== Septin-7 (SEPTIN7), Gallus gallus ==

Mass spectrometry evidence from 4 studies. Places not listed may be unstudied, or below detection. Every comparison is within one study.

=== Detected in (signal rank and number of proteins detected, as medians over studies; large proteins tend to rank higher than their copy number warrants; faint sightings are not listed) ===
embryonic fibroblasts	no. 150 of 2300 (1 study)
DT40 cells	no. 200 of 4100 (1 study)
brain	no. 270 of 6300 (1 study)
liver	no. 780 of 5300 (1 study)

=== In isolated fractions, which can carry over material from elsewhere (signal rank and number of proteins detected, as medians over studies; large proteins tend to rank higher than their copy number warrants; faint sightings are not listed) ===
DT40 cells, chromatin	no. 1500 of 5700 (1 study)